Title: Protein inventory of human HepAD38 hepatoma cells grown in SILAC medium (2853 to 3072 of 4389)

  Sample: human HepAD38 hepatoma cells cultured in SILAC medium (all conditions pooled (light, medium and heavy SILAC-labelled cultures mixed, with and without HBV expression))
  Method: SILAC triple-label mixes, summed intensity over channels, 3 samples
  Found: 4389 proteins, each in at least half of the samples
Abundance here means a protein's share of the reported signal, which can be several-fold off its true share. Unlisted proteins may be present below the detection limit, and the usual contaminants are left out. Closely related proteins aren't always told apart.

Gene	Protein	Amount (ppm)	Detected in
MYORG	Myogenesis-regulating glycosidase	15	3/3
HDAC6	Protein deacetylase HDAC6	15	3/3
ATPAF2	ATP synthase mitochondrial F1 complex assembly factor 2	15	3/3
HNF1A	Hepatocyte nuclear factor 1-alpha	15	3/3
TAP1	Antigen peptide transporter 1	15	3/3
CNPY3	Protein canopy homolog 3	15	3/3
PITHD1	PITH domain-containing protein 1	15	2/3
RAB3GAP1	Rab3 GTPase-activating protein catalytic subunit	15	3/3
LSM6	U6 snRNA-associated Sm-like protein LSm6	15	3/3
AGTRAP	Type-1 angiotensin II receptor-associated protein	15	3/3
MTFP1	Mitochondrial fission process protein 1	15	3/3
EPHA2	Ephrin type-A receptor 2	15	2/3
EGLN1	Egl nine homolog 1	15	3/3
LEMD2	LEM domain-containing protein 2	15	3/3
HSD17B7	3-keto-steroid reductase/17-beta-hydroxysteroid dehydrogenase 7	15	3/3
CHP1	Calcineurin B homologous protein 1	15	3/3
COX20	Cytochrome c oxidase assembly protein COX20, mitochondrial	15	3/3
ARL6IP4	ADP-ribosylation factor-like protein 6-interacting protein 4	15	3/3
RTF1	RNA polymerase-associated protein RTF1 homolog	15	3/3
DDX51	ATP-dependent RNA helicase DDX51	15	3/3
COA6	Cytochrome c oxidase assembly factor 6 homolog	15	3/3
TOMM20	Mitochondrial import receptor subunit TOM20 homolog	15	3/3
KIF13B	Kinesin-like protein KIF13B	15	3/3
YME1L1	ATP-dependent zinc metalloprotease YME1L1	15	3/3
MYO15B	Unconventional myosin-XVB	15	3/3
ERGIC2	Endoplasmic reticulum-Golgi intermediate compartment protein 2	15	3/3
AURKA	Aurora kinase A	15	3/3
LARP4	La-related protein 4	15	3/3
GK2	Glycerol kinase 2	15	3/3
EPS15	Epidermal growth factor receptor substrate 15	15	3/3
VPS4A	Vacuolar protein sorting-associated protein 4A	15	3/3
MYO6	Unconventional myosin-VI	15	3/3
BHMT	Betaine--homocysteine S-methyltransferase 1	15	3/3
D2HGDH	D-2-hydroxyglutarate dehydrogenase, mitochondrial	15	3/3
TCEA3	Transcription elongation factor A protein 3	15	3/3
GNL2	Nucleolar GTP-binding protein 2	15	3/3
KIF22	Kinesin-like protein KIF22	15	3/3
SMIM1	Small integral membrane protein 1	15	3/3
NECAP2	Adaptin ear-binding coat-associated protein 2	15	3/3
ALG9	Alpha-1,2-mannosyltransferase ALG9	15	3/3
PML	Protein PML	15	3/3
TMEM120A	Transmembrane protein 120A	15	3/3
UBA7	Ubiquitin-like modifier-activating enzyme 7	15	3/3
KCNAB2	Voltage-gated potassium channel subunit beta-2	15	3/3
PPWD1	Peptidylprolyl isomerase domain and WD repeat-containing protein 1	14	3/3
ITPK1	Inositol-tetrakisphosphate 1-kinase	14	3/3
GADD45GIP1	Large ribosomal subunit protein mL64	14	3/3
SPNS1	Protein spinster homolog 1	14	3/3
TMEM245	Transmembrane protein 245	14	3/3
OAS3	2'-5'-oligoadenylate synthase 3	14	3/3
DGLUCY	D-glutamate cyclase, mitochondrial	14	3/3
CDC23	Cell division cycle protein 23 homolog	14	3/3
MOB4	MOB-like protein phocein	14	3/3
RPP30	Ribonuclease P protein subunit p30	14	3/3
DBT	Lipoamide acyltransferase component of branched-chain alpha-keto acid dehydrogenase complex, mitochondrial	14	3/3
NUDCD2	NudC domain-containing protein 2	14	3/3
FNBP1L	Formin-binding protein 1-like	14	3/3
SNX4	Sorting nexin-4	14	3/3
TIPRL	TIP41-like protein	14	3/3
MORF4L1	Mortality factor 4-like protein 1	14	3/3
CDKN2AIPNL	CDKN2AIP N-terminal-like protein	14	3/3
MCFD2	Multiple coagulation factor deficiency protein 2	14	3/3
KPNA6/KPNA5	Importin subunit alpha-7	14	3/3
GRIPAP1	GRIP1-associated protein 1	14	3/3
RIMOC1	RAB7A-interacting MON1-CCZ1 complex subunit 1	14	3/3
MRPL53	Large ribosomal subunit protein mL53	14	3/3
CCDC146	Coiled-coil domain-containing protein 146	14	3/3
BABAM1	BRISC and BRCA1-A complex member 1	14	3/3
PPP4R3A	Serine/threonine-protein phosphatase 4 regulatory subunit 3A	14	3/3
RPAP3	RNA polymerase II-associated protein 3	14	3/3
GPX1	Glutathione peroxidase 1	14	3/3
BABAM2	BRISC and BRCA1-A complex member 2	14	3/3
ARHGAP35	Rho GTPase-activating protein 35	14	3/3
MRPS15	Small ribosomal subunit protein uS15m	14	3/3
MIPEP	Mitochondrial intermediate peptidase	14	3/3
IL1RN	Interleukin-1 receptor antagonist protein	14	3/3
SEPHS2	Selenide, water dikinase 2	14	3/3
PRPF39	Pre-mRNA-processing factor 39	14	3/3
GOSR1	Golgi SNAP receptor complex member 1	14	3/3
FAM91A1	Protein FAM91A1	14	3/3
YIPF6	Protein YIPF6	14	3/3
ZC3HAV1L	Zinc finger CCCH-type antiviral protein 1-like	14	3/3
ARRB2	Beta-arrestin-2	14	3/3
PDPK1/PDPK2P	3-phosphoinositide-dependent protein kinase 1	14	3/3
LSM1	U6 snRNA-associated Sm-like protein LSm1	14	3/3
GPD1L	Glycerol-3-phosphate dehydrogenase 1-like protein	14	3/3
RAP2C	Ras-related protein Rap-2c	14	3/3
ABLIM1	Actin-binding LIM protein 1	14	3/3
ACSM3	Acyl-coenzyme A synthetase ACSM3, mitochondrial	14	2/3
POP1	Ribonucleases P/MRP protein subunit POP1	14	3/3
UXS1	UDP-glucuronic acid decarboxylase 1	14	3/3
NUDT9	ADP-ribose pyrophosphatase, mitochondrial	14	3/3
TRIP13	Pachytene checkpoint protein 2 homolog	14	3/3
ATP6V1F	V-type proton ATPase subunit F	14	3/3
AACS	Acetoacetyl-CoA synthetase	14	3/3
TIMM9	Mitochondrial import inner membrane translocase subunit Tim9	14	3/3
RBM6	RNA-binding protein 6	14	3/3
KAT8	Histone acetyltransferase KAT8	14	3/3
MICU1	Calcium uptake protein 1, mitochondrial	13	3/3
ITPR3	Inositol 1,4,5-trisphosphate-gated calcium channel ITPR3	13	3/3
ABCB8	Mitochondrial potassium channel ATP-binding subunit	13	3/3
LCMT1	Leucine carboxyl methyltransferase 1	13	3/3
PITPNA	Phosphatidylinositol transfer protein alpha isoform	13	3/3
ABCF2	ATP-binding cassette sub-family F member 2	13	3/3
LPCAT1	Lysophosphatidylcholine acyltransferase 1	13	3/3
PFDN4	Prefoldin subunit 4	13	2/3
HSPA12A	Heat shock 70 kDa protein 12A	13	3/3
PRKCI	Protein kinase C iota type	13	3/3
TTC27	Tetratricopeptide repeat protein 27	13	3/3
RABGAP1	Rab GTPase-activating protein 1	13	3/3
YIPF3	Protein YIPF3	13	3/3
TARS2	Threonine--tRNA ligase, mitochondrial	13	3/3
MRPL20	Large ribosomal subunit protein bL20m	13	3/3
SERPINA5	Plasma serine protease inhibitor	13	3/3
STK38L	Serine/threonine-protein kinase 38-like	13	2/3
DDX50	ATP-dependent RNA helicase DDX50	13	3/3
CCS	Copper chaperone for superoxide dismutase	13	3/3
ZC3H14	Zinc finger CCCH domain-containing protein 14	13	3/3
BAG5	BAG family molecular chaperone regulator 5	13	3/3
PBXIP1	Pre-B-cell leukemia transcription factor-interacting protein 1	13	3/3
TXN2	Thioredoxin, mitochondrial	13	3/3
MRPS24	Small ribosomal subunit protein uS3m	13	3/3
KIF2C	Kinesin-like protein KIF2C	13	3/3
HSD3B7	3 beta-hydroxysteroid dehydrogenase type 7	13	3/3
ZBTB8OS	Protein archease	13	3/3
PIP4K2C	Phosphatidylinositol 5-phosphate 4-kinase type-2 gamma	13	3/3
MARCHF5	E3 ubiquitin-protein ligase MARCHF5	13	3/3
CD74	HLA class II histocompatibility antigen gamma chain	13	3/3
NAALADL1	Aminopeptidase NAALADL1	13	3/3
PARS2	Probable proline--tRNA ligase, mitochondrial	13	3/3
POLR3A	DNA-directed RNA polymerase III subunit RPC1	13	3/3
RBM22	Pre-mRNA-splicing factor RBM22	13	3/3
SORBS2	Sorbin and SH3 domain-containing protein 2	13	3/3
CTR9	RNA polymerase-associated protein CTR9 homolog	13	3/3
SMG1	Serine/threonine-protein kinase SMG1	13	3/3
MYADM	Myeloid-associated differentiation marker	13	3/3
IPO11	Importin-11	13	3/3
ACSM2B/ACSM2A	Acyl-coenzyme A synthetase ACSM2B, mitochondrial	13	3/3
BST2	Bone marrow stromal antigen 2	13	3/3
BCL2L13	Bcl-2-like protein 13	13	3/3
EEFSEC	Selenocysteine-specific elongation factor	13	3/3
CWC22	Pre-mRNA-splicing factor CWC22 homolog	13	3/3
CPSF4	Cleavage and polyadenylation specificity factor subunit 4	13	3/3
PAK1IP1	p21-activated protein kinase-interacting protein 1	13	3/3
MAP2K4	Dual specificity mitogen-activated protein kinase kinase 4	13	3/3
KIF2A	Kinesin-like protein KIF2A	13	3/3
NANP	N-acylneuraminate-9-phosphatase	13	3/3
NDC1	Nucleoporin NDC1	13	3/3
PHF3	PHD finger protein 3	13	3/3
PAAF1	Proteasomal ATPase-associated factor 1	13	3/3
RPP40	Ribonuclease P protein subunit p40	13	3/3
PPIE	Peptidyl-prolyl cis-trans isomerase E	13	3/3
GOLGA3	Golgin subfamily A member 3	13	3/3
TRAM1	Translocating chain-associated membrane protein 1	13	3/3
RDH13	Retinol dehydrogenase 13	13	3/3
RABL6	Rab-like protein 6	13	3/3
RALGAPA2	Ral GTPase-activating protein subunit alpha-2	13	3/3
CLEC16A	Protein CLEC16A	12	3/3
TMLHE	Trimethyllysine dioxygenase, mitochondrial	12	3/3
POLR1G	DNA-directed RNA polymerase I subunit RPA34	12	3/3
MEAK7	MTOR-associated protein MEAK7	12	3/3
TMEM14C	Transmembrane protein 14C	12	3/3
SRP19	Signal recognition particle 19 kDa protein	12	3/3
ARL3	ADP-ribosylation factor-like protein 3	12	3/3
DMTN	Dematin	12	3/3
TUBGCP3	Gamma-tubulin complex component 3	12	3/3
ARMC6	Armadillo repeat-containing protein 6	12	3/3
LUC7L	Putative RNA-binding protein Luc7-like 1	12	3/3
EMC8	ER membrane protein complex subunit 8	12	3/3
GAS2	Growth arrest-specific protein 2	12	3/3
DCK	Deoxycytidine kinase	12	3/3
WDR33	pre-mRNA 3' end processing protein WDR33	12	3/3
CNOT3	CCR4-NOT transcription complex subunit 3	12	3/3
DDX19A	ATP-dependent RNA helicase DDX19A	12	3/3
SLC35E1	Solute carrier family 35 member E1	12	3/3
CAP2	Adenylyl cyclase-associated protein 2	12	3/3
PSMG1	Proteasome assembly chaperone 1	12	3/3
COIL	Coilin	12	3/3
C16orf96	Uncharacterized protein C16orf96	12	3/3
CBR4	3-oxoacyl-[acyl-carrier-protein] reductase	12	3/3
NUDT3	Diphosphoinositol polyphosphate phosphohydrolase 1	12	3/3
NSA2	Ribosome biogenesis protein NSA2 homolog	12	3/3
CYP4F11	Cytochrome P450 4F11	12	3/3
PPP1R14B	Protein phosphatase 1 regulatory subunit 14B	12	2/3
FXYD2	Sodium/potassium-transporting ATPase subunit gamma	12	3/3
ILKAP	Integrin-linked kinase-associated serine/threonine phosphatase 2C	12	3/3
PRKAA1	5'-AMP-activated protein kinase catalytic subunit alpha-1	12	3/3
ANKFY1	Rabankyrin-5	12	3/3
PRRC2C	Protein PRRC2C	12	3/3
NEMF	Ribosome quality control complex subunit NEMF	12	3/3
RIDA	2-iminobutanoate/2-iminopropanoate deaminase	12	2/3
GTPBP6	Putative GTP-binding protein 6	12	3/3
EEF2K	Eukaryotic elongation factor 2 kinase	12	2/3
YIF1B	Protein YIF1B	12	3/3
VTI1A	Vesicle transport through interaction with t-SNAREs homolog 1A	12	3/3
GPR89B/GPR89A	Golgi pH regulator B	12	3/3
NUDT19	Acyl-coenzyme A diphosphatase NUDT19	12	3/3
OSBPL2	Oxysterol-binding protein-related protein 2	12	3/3
LPGAT1	Acyl-CoA:lysophosphatidylglycerol acyltransferase 1	12	3/3
USP48	Ubiquitin carboxyl-terminal hydrolase 48	12	3/3
COL18A1	Collagen alpha-1(XVIII) chain	12	2/3
NRM	Nurim	12	3/3
IFT25	Intraflagellar transport protein 25 homolog	12	3/3
ATG3	Ubiquitin-like-conjugating enzyme ATG3	12	3/3
NMNAT1	Nicotinamide/nicotinic acid mononucleotide adenylyltransferase 1	12	3/3
RPTOR	Regulatory-associated protein of mTOR	12	3/3
CEP131	Centrosomal protein of 131 kDa	12	3/3
UHRF1	E3 ubiquitin-protein ligase UHRF1	12	3/3
MMAB	Corrinoid adenosyltransferase MMAB	12	3/3
WAPL	Wings apart-like protein homolog	12	3/3
USP34	Ubiquitin carboxyl-terminal hydrolase 34	12	3/3
ORC5	Origin recognition complex subunit 5	12	3/3
MTMR12	Myotubularin-related protein 12	12	3/3
MALT1	Mucosa-associated lymphoid tissue lymphoma translocation protein 1	12	3/3
BTAF1	TATA-binding protein-associated factor 172	12	3/3
MRPL14	Large ribosomal subunit protein uL14m	12	3/3
TMEM201	Transmembrane protein 201	11	3/3
BAZ2A	Bromodomain adjacent to zinc finger domain protein 2A	11	3/3
CUL5	Cullin-5	11	3/3
OSBPL9	Oxysterol-binding protein-related protein 9	11	3/3